P2rx4, P2X purinoceptor 4, Mus musculus

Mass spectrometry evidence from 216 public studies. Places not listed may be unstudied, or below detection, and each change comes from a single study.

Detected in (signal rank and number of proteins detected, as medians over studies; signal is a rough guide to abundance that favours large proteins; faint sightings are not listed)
* mast cells — rank 360 of 6600 (1 study)
* splenic red pulp macrophages — rank 440 of 6400 (1 study)
* peritoneal mast cells — rank 440 of 4700 (1 study)
* peritoneal macrophages — rank 710 of 6800 (1 study)
* spinal cord macrophages — rank 870 of 8400 (1 study)
* cultured microglia — rank 910 of 7000 (1 study)
* gonadal white adipocytes — rank 1100 of 7600 (1 study)
* preosteoclasts — rank 940 of 5600 (1 study)
* bone marrow-derived dendritic cells (Mus musculus with Murine coronavirus) — rank 660 of 2600 (1 study)
* kidney glomerulus — rank 1300 of 8800 (1 study)
* glomerulus — rank 1400 of 7400 (2 studies, 1200 to 1600)
* bone marrow-derived macrophages — rank 1200 of 5100 (11 studies, middle half 710 to 1600)
* alveolar macrophages — rank 1100 of 4000 (1 study)
* bone marrow-derived dendritic cells — rank 1000 of 2900 (2 studies, 650 to 1400)
* intestinal epithelial cells — rank 1600 of 7300 (1 study)
* peritoneal exudate cells — rank 1300 of 4700 (1 study)
* lymph node fibroblastic reticular cells — rank 1000 of 2800 (1 study)
* lacrimal gland — rank 740 of 1500 (1 study)
* macrophages — rank 1500 of 5500 (2 studies, 1300 to 1800)
* liver sinusoidal endothelial cells — rank 1700 of 6500 (1 study)
* podocytes — rank 1600 of 5500 (2 studies, 1400 to 1900)
* Hoxb8-derived macrophages — rank 1500 of 4300 (1 study)
* colon epithelial cells — rank 1800 of 5800 (4 studies, 1500 to 2200)
* reprogrammed hepatocytes — rank 1500 of 3800 (1 study)
* distal colon — rank 1900 of 6000 (1 study)
* mesangial cells — rank 1500 of 3500 (1 study)
* intestinal crypts — rank 1600 of 4100 (1 study)
* sublingual gland — rank 1600 of 3900 (1 study)
* large intestine — rank 2200 of 7300 (1 study)
* immortalized bone marrow-derived macrophages — rank 1500 of 3500 (3 studies, 1100 to 2000)
* spleen — rank 2300 of 7500 (9 studies, middle half 2100 to 3000)
* bone marrow-derived macrophages (Mus musculus with Mycobacterium avium) — rank 1200 of 2100 (1 study)
* cancer-associated fibroblasts — rank 2000 of 5500 (1 study)
* proximal colon — rank 2100 of 5900 (1 study)
* liver endothelial cells — rank 1700 of 4100 (1 study)
* colon epithelium (Mus musculus with Citrobacter rodentium) — rank 2100 of 6300 (1 study)
* saliva — rank 1300 of 2200 (1 study)
* visceral adipose tissue — rank 2200 of 6300 (2 studies, 2000 to 2400)
* lung tumor — rank 2100 of 5500 (1 study)
* jejunum — rank 2500 of 7600 (2 studies, 1600 to 3300)
* lineage-negative bone marrow cells — rank 1800 of 4000 (1 study)
* submandibular gland — rank 1800 of 3900 (1 study)
* subcutaneous white adipose tissue — rank 2300 of 6100 (3 studies, 1700 to 2700)
* bone marrow — rank 2500 of 7600 (2 studies, 2000 to 3000)
* hepatocytes — rank 2500 of 7100 (2 studies, 1400 to 3600)
* NCU10K cells — rank 1800 of 3600 (1 study)
* 3T3-L1 adipocytes — rank 1600 of 3000 (1 study)
* microglia — rank 2400 of 6100 (8 studies, middle half 1800 to 2800)
* pulmonary artery smooth muscle cells — rank 1500 of 2200 (1 study)
* lung — rank 2600 of 6600 (10 studies, middle half 2300 to 3400)
* femur — rank 2500 of 6200 (1 study)
* pericytes — rank 2300 of 5000 (1 study)
* forearm bone — rank 2600 of 6400 (1 study)
* BV-2 cells — rank 3000 of 8100 (1 study)
* glomerular endothelial cells — rank 2100 of 4000 (1 study)
* pancreatic ductal adenocarcinoma xenograft (Homo sapiens with Mus musculus) — rank 1800 of 2800 (1 study)
* ileum — rank 2600 of 6100 (1 study)
* colon — rank 2600 of 5700 (6 studies, 1700 to 3900)
* ovary — rank 2600 of 5900 (1 study)
* intestine — rank 3000 of 7800 (2 studies, 2700 to 3400)
* IMG microglial cells — rank 3100 of 7700 (2 studies, 2800 to 3400)
* GT1-7 cells — rank 2200 of 3700 (1 study)
* subcutaneous adipose tissue — rank 3300 of 8700 (1 study)
* fibroblasts — rank 3200 of 7900 (1 study)
* pancreas — rank 3100 of 7400 (2 studies, 2500 to 3700)
* N9 microglia — rank 2900 of 6300 (1 study)
* blood basophils — rank 2200 of 3700 (1 study)
* epididymal white adipose tissue — rank 3000 of 6700 (2 studies, 2400 to 3600)
* C2C12 cells — rank 3100 of 7200 (1 study)
* pelvis — rank 2900 of 6100 (1 study)
* calvaria — rank 2500 of 4600 (1 study)
* embryonic fibroblasts — rank 3100 of 6600 (10 studies, middle half 2600 to 4000)
* thoracic aorta — rank 3400 of 7900 (1 study)
* lung neutrophils — rank 2400 of 3800 (1 study)
* alveolar type 2 cells — rank 2300 of 3700 (1 study)
* liver — rank 3000 of 5900 (39 studies, middle half 2700 to 3700)
* colon (Mus musculus with Citrobacter rodentium) — rank 2700 of 4700 (1 study)
* primary hepatocytes — rank 2700 of 4900 (2 studies)
* pancreatic islets — rank 3600 of 8500 (2 studies, 2400 to 4800)
* B16 cells — rank 2900 of 5600 (1 study)
* NIH-3T3 cells — rank 2900 of 5500 (2 studies, 2700 to 3200)
* J774A.1 cells — rank 3000 of 5900 (1 study)
* brown adipose tissue — rank 3100 of 6300 (2 studies, 2500 to 3700)
* gastric epithelial cells — rank 2600 of 4400 (1 study)
* pancreatic cancer cells — rank 3400 of 7100 (1 study)
* sciatic nerve — rank 3500 of 7100 (2 studies, 3300 to 3800)
* gonadal adipose tissue — rank 3400 of 6400 (1 study)
* small intestine — rank 3500 of 6900 (1 study)
* glomeruli — rank 4200 of 9700 (1 study)
* nucleus pulposus — rank 2800 of 4300 (1 study)
* thymus — rank 3800 of 7900 (2 studies, 3000 to 4700)
* blood myeloid cells — rank 3400 of 6000 (1 study)
* small intestine epithelium — rank 3000 of 4900 (1 study)
* marginal zone B cells — rank 3200 of 4900 (1 study)
* splenic marginal zone B cells — rank 3200 of 4900 (1 study)
* calvarial osteoblasts — rank 3200 of 4800 (1 study)
* stomach — rank 4100 of 7700 (3 studies, 3700 to 5200)
* hepatoma cells — rank 4400 of 8600 (1 study)
* tenocytes — rank 3800 of 6200 (1 study)
* immortalized macrophages — rank 3300 of 4900 (1 study)
* kidney — rank 3900 of 6600 (10 studies, middle half 3200 to 4500)
* pancreatic cancer organoids — rank 3400 of 5100 (1 study)
* dorsal root ganglion — rank 4700 of 8800 (2 studies, 4500 to 4800)
* paw skin — rank 4100 of 6900 (2 studies, 3900 to 4400)
* skin fibroblasts — rank 3700 of 5400 (1 study)
* mIMCD3 cells — rank 3800 of 5500 (1 study)
* brain endothelial cells — rank 4400 of 7200 (1 study)
* Hepa 1-6 cells — rank 4000 of 6100 (2 studies, 2800 to 5200)
* CD4+ T cells — rank 4400 of 7100 (3 studies, 3600 to 4800)
* adipose tissue — rank 4300 of 6500 (1 study)
* lymph node T cells — rank 4600 of 7000 (1 study)
* cortical astrocytes — rank 4500 of 6500 (1 study)
* hippocampus — rank 4800 of 6800 (1 study)
* testis — rank 4900 of 7200 (1 study)
* forebrain — rank 5200 of 7600 (1 study)
* MIN6 cells — rank 5500 of 8300 (1 study)
* brain — rank 6300 of 9900 (1 study)

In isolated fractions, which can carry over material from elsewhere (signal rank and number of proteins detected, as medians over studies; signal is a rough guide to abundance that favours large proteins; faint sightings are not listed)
* bone marrow-derived dendritic cells, phagosomes — rank 170 of 2300 (1 study)
* bone marrow-derived macrophages, phagosomes — rank 380 of 2100 (1 study)
* B16-F1 cells, extracellular vesicles — rank 340 of 1500 (1 study)
* B16-F1R2 cells, extracellular vesicles — rank 440 of 1500 (1 study)
* spleen, integral membranes — rank 660 of 2200 (1 study)
* bone marrow, membranes — rank 1700 of 8500 (1 study)
* gonadal white adipocytes, culture medium — rank 1700 of 6900 (1 study)
* lung, nuclear extract — rank 2200 of 7400 (1 study)

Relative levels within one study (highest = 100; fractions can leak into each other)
* cultured microglia 100, BV-2 cells 13, microglia 9
* spleen 100, bone marrow 99, large intestine 98, subcutaneous white adipose tissue 93, down to stomach 45
* fractions of 4T1 cells: motile vesicles 100, 2800 g pellet 44, blebbisomes 36, large extracellular vesicles 27, down to small extracellular vesicles 16

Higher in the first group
* Lactobacillus reuteri lysate vs untreated, day 8 of differentiation [3T3-L1 adipocytes differentiated in culture]: 2.7-fold (n=4)
* high-fat diet vs normal chow diet [aorta arch of adult male Ldlr-/- mice]: quantified only in High-fat diet (n=5)
* Compound 27 Elovl1 inhibitor (5 days) vs vehicle [cytoplasmic fraction of bone marrow cells from INR leukemic mice co-cultured with bone marrow endothelial cells]: 3-fold (n=3)
* Compound 27 Elovl1 inhibitor (7 days) vs vehicle [membrane fraction of bone marrow cells from INR leukemic mice co-cultured with bone marrow endothelial cells]: 2.6-fold (n=3)
* high-fat diet vs normal chow diet [interscapular brown adipose tissue of mice]: 1.5-fold (n=4)
* Emc3 knockout vs floxed control [brown adipose tissue of mice]: 2.9-fold (n=3)
* C. rodentium-attached vs non-attached cells, wild-type infection at 6 dpi [EpCAM+ colonic epithelial cells sorted from distal colon of C57BL/6 mice]: 1.4-fold (n=3)
* CYLD-deficient vs wild-type, day 3 of reprogramming [mouse embryonic fibroblasts and early iPSC colonies during reprogramming with Yamanaka factors]: 2.3-fold (n=3)
* 4 weeks high-fat diet then 4 weeks chow vs 8 weeks regular chow [epididymal visceral white adipose tissue of mice]: 5.7-fold (n=5)
* heterozygous Chchd10 mutant knock-in vs wild type [heart tissue of mice]: 1.3-fold (n=4)
* high-fat diet-induced obesity vs chow-fed control [inguinal white adipose tissue of adult male C57BL/6J mice]: 2.2-fold (n=5)
* Coxiella burnetii infection vs uninfected [extracellular vesicles from J774 mouse macrophage cultures]: 2.1-fold
* DEN-induced tumor vs nontumor tissue of DEN-treated mice [mitochondria isolated from liver of adult C3H/HeJ mice]: 2-fold (n=9)
* high-fat diet with ethanol in drinking water vs untreated [peptidisc membrane protein library from liver of mice]: 4.1-fold (n=3)
* hepatocyte-specific Atg7 knockout vs control [cytoplasmic fraction of livers from 3-month-old C57BL/6 mice]: 2.1-fold
* old (24 months) vs young (3 months) [whole lung of C57BL/6 mice]: quantified only in old (n=4)
* bleomycin-induced fibrosis at day 28 vs healthy day 0 [lung tissue of mice]: 1.8-fold (n=4)
* bleomycin vs saline, in Vcan heterozygous mice [lung tissue of mice]: 2.9-fold (n=3)
* LPS (100 ng/ml, 24 h) vs untrained [macrophages differentiated in culture from mouse Hoxb8 progenitors with M-CSF]: 1.8-fold (n=4)
* poly(I:C) (10 µg/ml, 24 h) vs untrained [macrophages differentiated in culture from mouse Hoxb8 progenitors with M-CSF]: 2-fold (n=4)
* IgE and IL-4 vs untreated [cultured primary mouse mast cells]: 1.8-fold (n=4)
* day 21 vs day 7 of osteogenic differentiation [matrix vesicles isolated from extracellular matrix of MC3T3-E1 mouse osteoblast cultures]: 2.1-fold (n=3)
* APP NL-G-F knock-in vs wild type, 12 months old [CD11b-positive microglia isolated from cerebrum of mice]: 1.8-fold (n=3)
* Cln3Δex7/8 homozygous vs control, at 3 months of age [acutely isolated (CD11b MACS) microglia from mice]: 2-fold (n=5)
* Cln3Δex7/8 homozygous vs control, at 12 months of age [acutely isolated (CD11b MACS) microglia from mice]: 3.1-fold (n=4)
* CpG vs mock [MutuDC dendritic cell line from mouse]: 1.7-fold (n=3)
* bafilomycin A1 vs mock [MutuDC dendritic cell line from mouse]: 1.6-fold (n=3)
* beta-cell Vps41 knockout vs floxed control [pancreatic islets of female mice]: 6.7-fold (n=3)
* 24 h 2D culture of primary hepatocytes vs whole liver [primary hepatocytes isolated from liver of adult male C57BL/6NTac mice and 2D-cultured vs liver of adult male C57BL/6NTac mice]: 1.6-fold (n=8)
* spared nerve injury vs sham surgery, 14 days after [sciatic nerve of 4-week-old male mice]: 1.5-fold (n=6)
* low-pain neuromas vs uninjured intact nerves [sciatic nerve tissue of adult mice]: 1.4-fold (n=6)
* high-pain neuromas vs uninjured intact nerves [sciatic nerve tissue of adult mice]: 1.4-fold (n=6)
* imiquimod with vehicle gel vs vehicle gel only [back skin of adult mice]: 2-fold (n=6)
* 4 weeks vs 1 week of age [spleen of C57BL/6J mice]: 2.5-fold (n=10)
* 8 weeks vs 4 weeks of age [spleen of C57BL/6J mice]: 1.5-fold (n=10)
* hypoxia vs normoxia, wild type [murine T cells]: 3.1-fold (n=4)
* human aromatase overexpression (AROM+) vs wild type [testis of 11-month-old male mice]: quantified only in AROM+ (n=3)

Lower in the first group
* TLR9 ligand added vs none, in wild-type B cells stimulated with anti-IgM and anti-CD40 [splenic CD23+ B cells from mice, purified and stimulated in vitro]: 1.8-fold (n=4)
* TLR9 ligand added vs none, in Rock1 knockout B cells stimulated with anti-IgM and anti-CD40 [splenic CD23+ B cells from mice, purified and stimulated in vitro]: 1.7-fold (n=4)
* anti-CD40 + IL-4 (40 h) vs naive [B cells purified from lymph nodes of adult C57BL/6 mice]: 1.8-fold (n=3)
* anti-IgM (40 h) vs naive [B cells purified from lymph nodes of adult C57BL/6 mice]: 1.9-fold (n=3)
* anti-IgM + anti-CD40 (40 h) vs naive [B cells purified from lymph nodes of adult C57BL/6 mice]: 3.2-fold (n=3)
* anti-IgM + anti-CD40 + IL-4 (40 h) vs naive [B cells purified from lymph nodes of adult C57BL/6 mice]: 4.3-fold (n=3)
* anti-IgM + IL-4 (40 h) vs naive [B cells purified from lymph nodes of adult C57BL/6 mice]: 4.8-fold (n=3)
* CD3/CD28 stimulation for 48 h vs not stimulated, Foxk1 knockout [CD8+ T cells from wild-type mice]: 2.9-fold (n=4)
* LPS (24 h) vs untreated, in MARCKS knockout cells [immortalized mouse macrophages with CRISPR MARCKS knockout]: 5.5-fold (n=3)
* 4 weeks vs 1 week of age [liver of C57BL/6J mice]: 1.8-fold (n=10)
* low arginine vs normal arginine medium, both with DMSO [mouse MBEC4 brain microvascular endothelial cells]: 1.5-fold (n=3)
* low arginine vs normal arginine medium, both with GCN2iB [mouse MBEC4 brain microvascular endothelial cells]: 1.7-fold (n=3)
* Ndufs4 knockout vs non-targeting control [allograft tumors of mouse melanoma cells grown in C57BL/6 mice]: 1.6-fold (n=4)

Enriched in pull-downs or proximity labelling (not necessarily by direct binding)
* LysoTag lysosome IP vs mock IP, wild-type VPS35 [anti-HA pull-downs from immortalized mouse embryonic fibroblasts]: 31-fold (n=6)
* LysoTag lysosome IP vs mock IP, VPS35 D620N [anti-HA pull-downs from immortalized mouse embryonic fibroblasts]: 32-fold (n=6)
* LysoTag lysosome IP vs mock IP [anti-HA pull-downs from homozygous VPS35 D620N knock-in mouse embryonic fibroblasts]: 16-fold (n=6)
* TMEM192-3xHA Lyso-IP vs TMEM192-2xFlag control IP [lysosomal immunoprecipitates from doxycycline-inducible Cas9 mouse embryonic fibroblasts expressing TMEM192 tags]: 7.7-fold (n=4)
* hydroxylamine-treated vs no-hydroxylamine control, untreated cells [acyl-biotin exchange pull-downs from immortalized mouse bone marrow-derived macrophages]: 11-fold (n=3)
* hydroxylamine-treated vs no-hydroxylamine control, LPS-stimulated cells [acyl-biotin exchange pull-downs from immortalized mouse bone marrow-derived macrophages]: 13-fold (n=3)
* LysoTag (L+) lysosome IP vs control (L-) IP [lysosome immunoprecipitates from liver of adult mice]: 79-fold (n=3)
* TMEM192-3xHA anti-HA LysoIP vs untagged background, cells without human APOE [anti-HA lysosome immunoprecipitates from mouse Neuro-2a neuroblastoma cells]: 27-fold (n=3)
* TMEM192-3xHA anti-HA LysoIP vs untagged background, cells expressing human APOE3 [anti-HA lysosome immunoprecipitates from mouse Neuro-2a neuroblastoma cells]: 12-fold (n=3)

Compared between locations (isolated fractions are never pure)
* MoVes vs small EVs [extracellular vesicles from mouse 4T1 breast cancer cells]: 6.8-fold higher (n=3)
* MoVes vs large EVs [extracellular vesicles from mouse 4T1 breast cancer cells]: 3.2-fold higher (n=3)
* cTECs vs mTECs [Mus musculus]: 1.7-fold lower (n=3)
* lung vs liver, ZT7 [Mus musculus nuclear extract]: 1.8-fold higher (n=3)
* mesangial cells vs endothelial cells [Mus musculus]: 2-fold higher (n=5)
* sorted mast cells vs total peritoneal exudate cells [Mus musculus]: 4.7-fold higher (n=6)